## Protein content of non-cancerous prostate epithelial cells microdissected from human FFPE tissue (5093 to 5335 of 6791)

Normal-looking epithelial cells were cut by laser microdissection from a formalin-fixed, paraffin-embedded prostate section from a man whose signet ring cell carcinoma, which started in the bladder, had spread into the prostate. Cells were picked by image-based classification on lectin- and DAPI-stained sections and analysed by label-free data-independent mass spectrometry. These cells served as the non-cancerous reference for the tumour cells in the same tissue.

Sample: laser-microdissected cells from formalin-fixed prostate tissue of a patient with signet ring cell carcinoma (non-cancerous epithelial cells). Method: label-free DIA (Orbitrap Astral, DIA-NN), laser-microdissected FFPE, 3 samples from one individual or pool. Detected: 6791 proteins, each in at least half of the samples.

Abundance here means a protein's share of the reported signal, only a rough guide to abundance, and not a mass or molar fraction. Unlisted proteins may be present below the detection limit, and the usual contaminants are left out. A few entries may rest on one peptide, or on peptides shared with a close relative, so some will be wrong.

CWF19L2: 14 ppm; NSD3: 14 ppm; YTHDF3: 14 ppm; CNOT7: 14 ppm; THADA: 14 ppm; DAB2IP: 14 ppm; DNAJC17: 14 ppm; POLR2J/POLR2J2/POLR2J3: 14 ppm; CDK8/CDK19: 14 ppm; BLOC1S1: 13 ppm; PKLR: 13 ppm; USP11: 13 ppm; MPZL2: 13 ppm; MED17: 13 ppm; WIPF1: 13 ppm; WASHC2A: 13 ppm.
FBXO45: 13 ppm; MRPL16: 13 ppm; NSL1: 13 ppm; MTG1: 13 ppm; ZDHHC13: 13 ppm; PAXBP1: 13 ppm; MGP: 13 ppm; PPP4R1: 13 ppm; ZMYM4: 13 ppm; PNO1: 13 ppm; LGALS9: 13 ppm, found in 2 of 3; SLC26A2: 13 ppm; INTS6: 13 ppm; IGSF8: 13 ppm; NF1: 13 ppm; TRIM27: 13 ppm.
CDH13: 13 ppm; MAFG: 13 ppm; ALDH3A1: 13 ppm; BORCS5: 13 ppm; SDCBP: 13 ppm; RXRA: 13 ppm; PEX16: 13 ppm; ERN1: 13 ppm; TSR1: 13 ppm; TFB1M: 13 ppm; CLN5: 13 ppm; P4HTM: 13 ppm; CHRM1: 13 ppm, found in 2 of 3; CYSTM1: 13 ppm; PTPN2: 13 ppm; MIDEAS: 13 ppm.
PARP10: 13 ppm; XRCC4: 13 ppm; C19orf12: 13 ppm; ZNF219: 13 ppm; COPRS: 13 ppm; MUC5B: 13 ppm; SH3BP4: 13 ppm; CBX8: 13 ppm; POP1: 13 ppm; TNK1: 13 ppm; METTL17: 13 ppm; CBX7: 13 ppm; MICALL1: 13 ppm; CHKB: 13 ppm; GMEB2: 13 ppm; RNF215: 13 ppm.
RGS18: 13 ppm, found in 2 of 3; TMEM9: 13 ppm; ZSWIM8: 13 ppm; APAF1: 13 ppm; LMBRD2: 13 ppm; BLOC1S4: 13 ppm; TMCO3: 13 ppm; C12orf57: 13 ppm; ALKBH7: 13 ppm; IGHV3-72: 13 ppm; METTL1: 13 ppm; DDA1: 13 ppm; YME1L1: 13 ppm; MBOAT2: 13 ppm; DISP2: 13 ppm; CD14: 13 ppm.
GDAP1: 13 ppm; ADPRH: 13 ppm; NCOA2: 13 ppm; RGL2: 13 ppm; GGT5: 13 ppm, found in 2 of 3; TSSC4: 13 ppm; CNOT4: 13 ppm; CYP4F8: 13 ppm; SLC2A10: 13 ppm; MMTAG2: 13 ppm; TMEM41B: 13 ppm; RAI14: 13 ppm; MCMBP: 13 ppm; CTDSPL2: 13 ppm; RTN1: 13 ppm; WDR3: 13 ppm.
MAP3K20: 13 ppm; C1orf198: 13 ppm; VIPAS39: 13 ppm; MALSU1: 13 ppm; CCDC50: 13 ppm; GK: 13 ppm; MTFP1: 13 ppm; MARVELD2: 13 ppm; NMRK1: 13 ppm; SNX33: 13 ppm; IFIT1: 13 ppm; KIF1B: 13 ppm; RBP4: 13 ppm; RLIG1: 13 ppm; ATP11B: 13 ppm; VPS13D: 13 ppm.
TUBGCP4: 13 ppm; UBR3: 13 ppm; BAZ2A: 13 ppm; ABCB8: 13 ppm; TAF6L: 13 ppm; COX20: 13 ppm; ENTPD3: 13 ppm; TRPM8: 13 ppm, found in 2 of 3; YJU2: 13 ppm; TMEM68: 13 ppm; LDLRAP1: 13 ppm; SPAST: 13 ppm; TRAPPC2L: 13 ppm; SLC52A2: 13 ppm; TAOK1: 13 ppm; TANC1: 13 ppm.
CD82: 13 ppm; ANKRD44: 13 ppm; PPP4R2: 13 ppm; URGCP: 13 ppm; RCBTB2: 13 ppm; BTN2A1: 13 ppm; CMPK2: 13 ppm; BBS2: 13 ppm; FADS1: 12 ppm; POP7: 12 ppm; PRKAR2B: 12 ppm; TBC1D2: 12 ppm; ZGPAT: 12 ppm; TMOD1: 12 ppm; PHF1: 12 ppm; TMEM147: 12 ppm.
LPGAT1: 12 ppm; MSMO1: 12 ppm; UTP25: 12 ppm; ARHGAP26: 12 ppm; ENPP5: 12 ppm; C7: 12 ppm; INIP: 12 ppm; CDK1: 12 ppm; P4HA2: 12 ppm; ARR3: 12 ppm; SETD1A: 12 ppm; NDUFAF6: 12 ppm; ACACB: 12 ppm, found in 2 of 3; NBEAL2: 12 ppm; TRMT1: 12 ppm; DENND11: 12 ppm.
ARL6IP1: 12 ppm; POLR2G: 12 ppm; TMEM135: 12 ppm; CPB2: 12 ppm, found in 2 of 3; SPG21: 12 ppm; DAGLB: 12 ppm; NIFK: 12 ppm; PPP1R37: 12 ppm; ANKRD17: 12 ppm; TXNDC16: 12 ppm; TTC9C: 12 ppm; CASP1: 12 ppm; DNMT1: 12 ppm; PARD3: 12 ppm; FURIN: 12 ppm; ORC5: 12 ppm.
PTPMT1: 12 ppm; GUF1: 12 ppm; CDS1: 12 ppm; RICTOR: 12 ppm; TAF10: 12 ppm; ABI2: 12 ppm; PCDH7: 12 ppm, found in 2 of 3; RBM34: 12 ppm; RAMAC: 12 ppm; IFIT2: 12 ppm; SEPTIN6: 12 ppm; PSMG3: 12 ppm; RNF220: 12 ppm; SGTB: 12 ppm; DCAF5: 12 ppm; ISOC2: 12 ppm.
CNPY4: 12 ppm; NUDCD3: 12 ppm; PIK3C3: 12 ppm; CFD: 12 ppm; UBAC1: 12 ppm; CCDC9B: 12 ppm; ST6GALNAC6: 12 ppm, found in 2 of 3; LPCAT1: 12 ppm; TBPL1: 12 ppm; TCHP: 12 ppm, found in 2 of 3; FASTKD2: 12 ppm; IFRD2: 12 ppm; ATXN2: 12 ppm; RTF2: 12 ppm; SAAL1: 12 ppm; PORCN: 12 ppm, found in 2 of 3.
GNL3L: 12 ppm; RASA2: 12 ppm; IP6K1: 12 ppm; DOHH: 12 ppm; DPH5: 12 ppm; ASAP3: 12 ppm; DNAJB4: 12 ppm; NR2C2: 12 ppm; MPDU1: 12 ppm; KRI1: 12 ppm; NOS2: 12 ppm; OSTC: 12 ppm; NSMCE3: 12 ppm; PECR: 12 ppm; CWC27: 12 ppm; USP28: 12 ppm.
SLC39A10: 12 ppm; LIMD1: 12 ppm; PNISR: 12 ppm; SDAD1: 12 ppm; PSMG2: 12 ppm; HMGN3: 12 ppm; RAVER2: 12 ppm; IKBKG: 12 ppm; KBTBD11: 12 ppm; FLYWCH2: 12 ppm; SAA4: 12 ppm; BTN3A3: 12 ppm; RUFY3: 12 ppm; MX1: 12 ppm; TBC1D4: 12 ppm; TERF2: 12 ppm.
PLCG1: 12 ppm; EP300: 12 ppm; COLEC12: 12 ppm, found in 2 of 3.